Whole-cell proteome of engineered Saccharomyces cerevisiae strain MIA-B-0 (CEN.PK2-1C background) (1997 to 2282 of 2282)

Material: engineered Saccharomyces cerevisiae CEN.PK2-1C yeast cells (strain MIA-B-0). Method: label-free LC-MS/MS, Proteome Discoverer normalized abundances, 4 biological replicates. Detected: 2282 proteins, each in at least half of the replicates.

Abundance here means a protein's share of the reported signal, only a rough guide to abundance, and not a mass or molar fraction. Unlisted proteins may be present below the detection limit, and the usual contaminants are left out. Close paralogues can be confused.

MEU1 S-methyl-5'-thioadenosine phosphorylase; 7.3 ppm
RRP12 Ribosomal RNA-processing protein 12; 7.3 ppm
FCP1 RNA polymerase II subunit A C-terminal domain phosphatase; 7.3 ppm
RMD1 Sporulation protein RMD1; 7.3 ppm
RPC53 DNA-directed RNA polymerase III subunit RPC4; 7.3 ppm
GIP2 GLC7-interacting protein 2; 7.3 ppm
MRPL24 Large ribosomal subunit protein bL28m; 7.2 ppm
HAP5 Transcriptional activator HAP5; 7.2 ppm
MET8 Siroheme biosynthesis protein MET8; 7.2 ppm
NBP2 NAP1-binding protein 2; 7.2 ppm
WTM2 Transcriptional modulator WTM2; 7.2 ppm
YKL069W Free methionine-R-sulfoxide reductase; 7.2 ppm
NUP133 Nucleoporin NUP133; 7.2 ppm
STE50 Protein STE50; 7.1 ppm
PHO85 Cyclin-dependent protein kinase PHO85; 7.1 ppm
BUD6 Bud site selection protein 6; 7.1 ppm
SOK1 Protein SOK1; 7.1 ppm
MSN5 Protein MSN5; 7.1 ppm
PEP12 Syntaxin PEP12; 7 ppm
PGA3 Plasma membrane-associated coenzyme Q6 reductase PGA3; 7 ppm
DSD1 D-serine dehydratase; 6.9 ppm
MET12 Methylenetetrahydrofolate reductase 1; 6.9 ppm
POA1 ADP-ribose 1''-phosphate phosphatase; 6.8 ppm
RFC5 Replication factor C subunit 5; 6.8 ppm
TRL1 tRNA ligase; 6.7 ppm
UTP11 U3 small nucleolar RNA-associated protein 11; 6.7 ppm
ALG1 Chitobiosyldiphosphodolichol beta-mannosyltransferase; 6.7 ppm
YDR391C Uncharacterized protein YDR391C; 6.7 ppm
SIP5 Protein SIP5; 6.7 ppm
SMY1 Kinesin-related protein SMY1; 6.6 ppm
PEX14 Peroxisomal membrane protein PEX14; 6.6 ppm
YPL067C Uncharacterized protein YPL067C; 6.6 ppm
TY1A-A Transposon Ty1-A Gag polyprotein; 6.6 ppm
VNX1 Low affinity vacuolar monovalent cation/H(+) antiporter; 6.5 ppm
NOP16 Nucleolar protein 16; 6.5 ppm
TMA16 Translation machinery-associated protein 16; 6.5 ppm
YPK2 Serine/threonine-protein kinase YPK2/YKR2; 6.5 ppm
KAP104 Importin subunit beta-2; 6.5 ppm
EXO84 Exocyst complex component EXO84; 6.4 ppm
TFC7 Transcription factor tau 55 kDa subunit; 6.4 ppm
MAK11 Protein MAK11; 6.4 ppm
YCR016W Uncharacterized protein YCR016W; 6.4 ppm
GAS5 1,3-beta-glucanosyltransferase GAS5; 6.4 ppm
VAR1 Small ribosomal subunit protein uS3m; 6.4 ppm
ACL4 Assembly chaperone of RPL4; 6.4 ppm
ENT1 Epsin-1; 6.3 ppm
VPS17 Vacuolar protein sorting-associated protein 17; 6.3 ppm
SPG1 Stationary phase gene 1 protein; 6.3 ppm
ELP2 Elongator complex protein 2; 6.3 ppm
KEX1 Pheromone-processing carboxypeptidase KEX1; 6.3 ppm
SMC1 Structural maintenance of chromosomes protein 1; 6.3 ppm
MRPL22 Large ribosomal subunit protein uL22m; 6.2 ppm
SAF1 SCF-associated factor 1; 6.2 ppm
ALE1 Lysophospholipid acyltransferase; 6.2 ppm
SRB2 Mediator of RNA polymerase II transcription subunit 20; 6.2 ppm
RMD9 RNA-binding protein RMD9, mitochondrial; 6.2 ppm
YOR111W dTTP/UTP pyrophosphatase; 6.2 ppm
NTH2 Probable trehalase; 6.2 ppm
GTB1 Glucosidase 2 subunit beta; 6.1 ppm
YIL002W-A Uncharacterized protein YIL002W-A; 6.1 ppm
ENT4 Epsin-4; 6.1 ppm
PET18 Protein PET18; 6.1 ppm
ERG5 C-22 sterol desaturase ERG5; 6 ppm
NOP4 Nucleolar protein 4; 6 ppm
SYN8 Syntaxin-8; 6 ppm
PIB2 Glutamine sensor PIB2; 6 ppm
PMT4 Dolichyl-phosphate-mannose--protein mannosyltransferase 4; 6 ppm
YJL045W Succinate dehydrogenase [ubiquinone] flavoprotein subunit 2, mitochondrial; 5.9 ppm
SPC2 Signal peptidase complex subunit 2; 5.9 ppm
KIN2 Serine/threonine-protein kinase KIN2; 5.9 ppm
SUM1 Suppressor of mar1-1 protein; 5.9 ppm
PFF1 Vacuolar membrane protease; 5.9 ppm
SMC3 Structural maintenance of chromosomes protein 3; 5.9 ppm
GCD14 tRNA (adenine(58)-N(1))-methyltransferase catalytic subunit TRM61; 5.9 ppm
MCM3 DNA replication licensing factor MCM3; 5.9 ppm
DOM34 Protein DOM34; 5.9 ppm
OXA1 Mitochondrial inner membrane protein OXA1; 5.9 ppm
NKP1 Inner kinetochore subunit NKP1; 5.8 ppm
NMD3 60S ribosomal export protein NMD3; 5.8 ppm
YTA7 ATPase histone chaperone YTA7; 5.8 ppm
YGR021W Probable transcriptional regulatory protein HAH1; 5.8 ppm
RRP3 ATP-dependent rRNA helicase RRP3; 5.8 ppm
IPI3 Pre-rRNA-processing protein IPI3; 5.7 ppm
PIK1 Phosphatidylinositol 4-kinase PIK1; 5.7 ppm
YGL041W-A Uncharacterized protein YGL041W-A, mitochondrial; 5.7 ppm
MSH6 DNA mismatch repair protein MSH6; 5.7 ppm
RSC58 Chromatin structure-remodeling complex protein RSC58; 5.7 ppm
PCL6 PHO85 cyclin-6; 5.7 ppm
NUP1 Nucleoporin NUP1; 5.6 ppm
NOP14 Nucleolar complex protein 14; 5.6 ppm
PBY1 Probable tubulin--tyrosine ligase PBY1; 5.6 ppm
ZNG1 Zinc-regulated GTPase metalloprotein activator 1; 5.6 ppm
SKI2 Antiviral helicase SKI2; 5.6 ppm
RIM2 Mitochondrial pyrimidine nucleotide transporter RIM2; 5.6 ppm
INP54 Phosphatidylinositol 4,5-bisphosphate 5-phosphatase INP54; 5.6 ppm
PRP40 Pre-mRNA-processing protein PRP40; 5.5 ppm
PHO91 Low-affinity phosphate transporter PHO91; 5.5 ppm
FUN19 SWIRM domain-containing protein FUN19; 5.5 ppm
FET3 Iron transport multicopper oxidase FET3; 5.5 ppm
LDO45 Lipid droplet organization protein LDO45; 5.5 ppm
SNU71 U1 small nuclear ribonucleoprotein component SNU71; 5.5 ppm
RAS1 Ras-like protein 1; 5.4 ppm
NEO1 Phospholipid-transporting ATPase NEO1; 5.4 ppm
EFR3 Protein EFR3; 5.4 ppm
IOC2 ISWI one complex protein 2; 5.4 ppm
KCS1 Inositol hexakisphosphate kinase 1; 5.4 ppm
CEF1 Pre-mRNA-splicing factor CEF1; 5.3 ppm
RBG1 Ribosome-interacting GTPase 1; 5.3 ppm
MDM10 Mitochondrial distribution and morphology protein 10; 5.3 ppm
SNF5 SWI/SNF chromatin-remodeling complex subunit SNF5; 5.2 ppm
SIC1 Protein SIC1; 5.2 ppm
KEL3 Kelch repeat-containing protein 3; 5.2 ppm
FOL3 Dihydrofolate synthetase; 5.2 ppm
GLE2 mRNA export factor GLE2; 5.2 ppm
GYP1 GTPase-activating protein GYP1; 5.2 ppm
NUP188 Nucleoporin NUP188; 5.2 ppm
PIR1 Cell wall mannoprotein PIR1; 5.2 ppm
TRS33 Trafficking protein particle complex subunit 33; 5.1 ppm
IOC4 ISWI one complex protein 4; 5.1 ppm
LCP5 U3 small nucleolar ribonucleoprotein protein LCP5; 5.1 ppm
GRH1 GRASP65 homolog protein 1; 5.1 ppm
CCL1 Cyclin CCL1; 5.1 ppm
TRA1 SAGA complex/NuA4 acetyltransferase complex subunit TRA1; 5.1 ppm
PPM1 Leucine carboxyl methyltransferase 1; 5.1 ppm
FLC2 Flavin carrier protein 2; 5.1 ppm
URB1 Nucleolar pre-ribosomal-associated protein 1; 5.1 ppm
SAP190 SIT4-associating protein SAP190; 5.1 ppm
TRM82 tRNA (guanine-N(7)-)-methyltransferase non-catalytic subunit TRM82; 5.1 ppm
UFD4 Ubiquitin fusion degradation protein 4; 5.1 ppm
UGO1 Mitochondrial fusion and transport protein UGO1; 5.1 ppm
CRZ1 Transcriptional regulator CRZ1; 5 ppm
LEM3 Phospholipid-transporting ATPase accessory subunit LEM3; 5 ppm
ARH1 Probable NADPH:adrenodoxin oxidoreductase, mitochondrial; 5 ppm
TCO89 Target of rapamycin complex 1 subunit TCO89; 5 ppm
GRX4 Monothiol glutaredoxin-4; 5 ppm
ECM31 3-methyl-2-oxobutanoate hydroxymethyltransferase; 4.9 ppm
RAT1 5'-3' exoribonuclease 2; 4.9 ppm
TAF1 Transcription initiation factor TFIID subunit 1; 4.9 ppm
YOR283W Broad-specificity phosphatase YOR283W; 4.9 ppm
ESC1 Silent chromatin protein ESC1; 4.9 ppm
MNN10 Probable alpha-1,6-mannosyltransferase MNN10; 4.9 ppm
PRM4 Pheromone-regulated membrane protein 4; 4.9 ppm
DIA4 Serine--tRNA ligase, mitochondrial; 4.9 ppm
RAV1 Regulator of V-ATPase in vacuolar membrane protein 1; 4.9 ppm
PDC2 Protein PDC2; 4.8 ppm
CRG1 Probable S-adenosylmethionine-dependent methyltransferase CRG1; 4.8 ppm
LST8 Target of rapamycin complex subunit LST8; 4.8 ppm
EXO70 Exocyst complex component EXO70; 4.8 ppm
PDR1 Transcription factor PDR1; 4.8 ppm
PKH1 Serine/threonine-protein kinase PKH1; 4.8 ppm
YMR124W Uncharacterized protein YMR124W; 4.8 ppm
YLR287C Uncharacterized protein YLR287C; 4.8 ppm
MMT2 Mitochondrial metal transporter 2; 4.8 ppm
YGR266W Uncharacterized protein YGR266W; 4.7 ppm
YKL091C CRAL-TRIO domain-containing protein YKL091C; 4.7 ppm
COG7 Conserved oligomeric Golgi complex subunit 7; 4.6 ppm
IMP2' Sugar utilization regulatory protein IMP2; 4.6 ppm
NUT2 Mediator of RNA polymerase II transcription subunit 10; 4.6 ppm
HXT6 High-affinity hexose transporter HXT6; 4.5 ppm
EMC4 ER membrane protein complex subunit 4; 4.5 ppm
AIM23 Altered inheritance of mitochondria protein 23, mitochondrial; 4.5 ppm
PEP5 E3 ubiquitin-protein ligase PEP5; 4.5 ppm
ODC1 Mitochondrial 2-oxodicarboxylate carrier 1; 4.5 ppm
RAM1 Protein farnesyltransferase subunit beta; 4.5 ppm
SPT4 Transcription elongation factor SPT4; 4.5 ppm
LEE1 Zinc finger protein LEE1; 4.4 ppm
BRE2 COMPASS component BRE2; 4.4 ppm
ORM1 Protein ORM1; 4.4 ppm
RGA2 Rho-type GTPase-activating protein 2; 4.3 ppm
GUT1 Glycerol kinase; 4.3 ppm
NUP170 Nucleoporin NUP170; 4.3 ppm
ISW2 ISWI chromatin-remodeling complex ATPase ISW2; 4.3 ppm
SSM4 ERAD-associated E3 ubiquitin-protein ligase DOA10; 4.3 ppm
RAD52 DNA repair and recombination protein RAD52; 4.2 ppm
RSA4 Ribosome assembly protein 4; 4.2 ppm
NOC3 Nucleolar complex-associated protein 3; 4.2 ppm
MVP1 Sorting nexin MVP1; 4.1 ppm
RPL21B Large ribosomal subunit protein eL21B; 4.1 ppm
DUO1 DASH complex subunit DUO1; 4.1 ppm
HXT7 High-affinity hexose transporter HXT7; 4.1 ppm
ULP1 Ubiquitin-like-specific protease 1; 4.1 ppm
MRPS9 Small ribosomal subunit protein uS9m; 4 ppm
AST1 Protein AST1; 4 ppm
ABZ1 Aminodeoxychorismate synthase; 4 ppm
UTR1 NAD(+) kinase; 4 ppm
YSC84 Protein YSC84; 4 ppm
SIR2 NAD-dependent histone deacetylase SIR2; 3.9 ppm
PDE1 3',5'-cyclic-nucleotide phosphodiesterase 1; 3.9 ppm
SIR4 Regulatory protein SIR4; 3.9 ppm
CMR1 DNA damage-binding protein CMR1; 3.9 ppm
SKY1 Serine/threonine-protein kinase SKY1; 3.8 ppm
CTA1 Peroxisomal catalase A; 3.8 ppm
RPL21A Large ribosomal subunit protein eL21A; 3.8 ppm
THO2 THO complex subunit 2; 3.8 ppm
MEC1 Serine/threonine-protein kinase MEC1; 3.7 ppm
TIM21 Mitochondrial import inner membrane translocase subunit TIM21; 3.7 ppm
DUS3 tRNA-dihydrouridine(47) synthase [NAD(P)(+)]; 3.7 ppm
HEM4 Uroporphyrinogen-III synthase; 3.7 ppm
KRE5 Killer toxin-resistance protein 5; 3.7 ppm
PPH21 Serine/threonine-protein phosphatase PP2A-1 catalytic subunit; 3.6 ppm
HEH2 Inner nuclear membrane protein HEH2; 3.6 ppm
MRPL36 Large ribosomal subunit protein bL31m; 3.6 ppm
ERG4 Delta(24(24(1)))-sterol reductase ERG4; 3.6 ppm
LUC7 Protein LUC7; 3.5 ppm
UTP10 U3 small nucleolar RNA-associated protein 10; 3.5 ppm
MDM20 N-terminal acetyltransferase B complex subunit MDM20; 3.5 ppm
EXP1 ER export of PMA1 protein 1; 3.5 ppm
MSO1 Protein MSO1; 3.5 ppm
YGL185C Putative 2-hydroxyacid dehydrogenase YGL185C; 3.5 ppm
DUG2 Probable di- and tripeptidase DUG2; 3.4 ppm
PIR3 Cell wall mannoprotein PIR3; 3.4 ppm
UTP15 U3 small nucleolar RNA-associated protein 15; 3.4 ppm
SLX9 Ribosome biogenesis protein SLX9; 3.4 ppm
DFR1 Dihydrofolate reductase; 3.4 ppm
PMT6 Dolichyl-phosphate-mannose--protein mannosyltransferase 6; 3.4 ppm
VPS60 Vacuolar protein-sorting-associated protein 60; 3.3 ppm
MIT1 Transcriptional regulator MIT1; 3.2 ppm
TDA1 Serine/threonine-protein kinase TDA1; 3.2 ppm
ARO9 Aromatic amino acid aminotransferase 2; 3.2 ppm
MLP2 Protein MLP2; 3.2 ppm
HSM3 DNA mismatch repair protein HSM3; 3.2 ppm
NNT1 Protein N-terminal and lysine N-methyltransferase EFM7; 3.1 ppm
COG6 Conserved oligomeric Golgi complex subunit 6; 3.1 ppm
YPT53 GTP-binding protein YPT53; 3.1 ppm
IMA1 Oligo-1,6-glucosidase IMA1; 3.1 ppm
COQ1 Hexaprenyl pyrophosphate synthase, mitochondrial; 3 ppm
UTP6 U3 small nucleolar RNA-associated protein 6; 3 ppm
MNN11 Probable alpha-1,6-mannosyltransferase MNN11; 3 ppm
MDN1 Midasin; 3 ppm
IOC3 ISWI one complex protein 3; 3 ppm
CDC25 Cell division control protein 25; 2.9 ppm
HIR2 Protein HIR2; 2.9 ppm
YPR114W Uncharacterized TLC domain-containing protein YPR114W; 2.9 ppm
ORM2 Protein ORM2; 2.8 ppm
SCJ1 DnaJ-related protein SCJ1; 2.8 ppm
RIX7 Ribosome biogenesis ATPase RIX7; 2.8 ppm
FHL1 Pre-rRNA-processing protein FHL1; 2.7 ppm
SQT1 Ribosome assembly protein SQT1; 2.6 ppm
PHM7 Phosphate metabolism protein 7; 2.6 ppm
SKN7 Transcription factor SKN7; 2.5 ppm
AIR2 Protein AIR2; 2.5 ppm
RTR1 RNA polymerase II subunit B1 CTD phosphatase RTR1; 2.5 ppm
RGC1 Regulator of the glycerol channel 1; 2.4 ppm
HRR25 Casein kinase I homolog HRR25; 2.4 ppm
TY1A-GR2 Transposon Ty1-GR2 Gag polyprotein; 2.4 ppm
RPC17 DNA-directed RNA polymerase III subunit RPC9; 2.4 ppm
MRPL35 Large ribosomal subunit protein mL38; 2.4 ppm
RGD1 RHO GTPase-activating protein RGD1; 2.3 ppm
GTT3 Glutathione transferase 3; 2.3 ppm
SGF73 SAGA complex subunit SGF73; 2.3 ppm
FIP1 Pre-mRNA polyadenylation factor FIP1; 2.3 ppm
IDP3 Isocitrate dehydrogenase [NADP]; 2.3 ppm
OTU1 Ubiquitin thioesterase OTU1; 2.2 ppm
BUL1 Ubiquitin ligase-binding protein BUL1; 2.2 ppm
SNQ2 Protein SNQ2; 2.2 ppm
ARP8 Actin-like protein ARP8; 2.2 ppm
YLR001C FAS1 domain-containing protein YLR001C; 2.2 ppm
EMP46 Protein EMP46; 2.1 ppm
YGL039W Putative uncharacterized oxidoreductase YGL039W; 2.1 ppm
BUD32 EKC/KEOPS complex subunit BUD32; 2.1 ppm
BRE1 E3 ubiquitin-protein ligase BRE1; 2 ppm
ADP1 Probable ATP-dependent permease; 1.9 ppm
MRX9 MIOREX complex component 9; 1.9 ppm
HTB2 Histone H2B.2; 1.9 ppm
MAG1 DNA-3-methyladenine glycosylase; 1.8 ppm
YDR381C-A Uncharacterized mitochondrial outer membrane protein YDR381C-A; 1.7 ppm
TOP1 DNA topoisomerase 1; 1.7 ppm
GTF1 Glutamyl-tRNA(Gln) amidotransferase subunit F, mitochondrial; 1.6 ppm
RSC9 Chromatin structure-remodeling complex subunit RSC9; 1.6 ppm
RPN14 26S proteasome regulatory subunit RPN14; 1.6 ppm
MRP10 Small ribosomal subunit protein mS37; 1.5 ppm
GIP3 GLC7-interacting protein 3; 1.4 ppm
PAN3 PAN2-PAN3 deadenylation complex subunit PAN3; 1.4 ppm
MNT3 Alpha-1,3-mannosyltransferase MNT3; 1.3 ppm
VTC3 Vacuolar transporter chaperone 3 complex subunit 3; 1.3 ppm
TAF11 Transcription initiation factor TFIID subunit 11; 1.2 ppm
REI1 Cytoplasmic 60S subunit biogenesis factor REI1; 1.2 ppm
IES2 Ino eighty subunit 2; 0.93 ppm
CWP1 Cell wall protein CWP1; 0.83 ppm
HTB1 Histone H2B.1; 0.79 ppm
MPD1 Protein disulfide-isomerase MPD1; 0.77 ppm
SED5 Integral membrane protein SED5; 0.73 ppm
NBA1 Protein NBA1; 0.61 ppm
HPR1 THO complex subunit HPR1; 0.55 ppm
AIM10 Probable proline--tRNA ligase, mitochondrial; 0.47 ppm
YGK1 5'-deoxynucleotidase YGK1; 0.39 ppm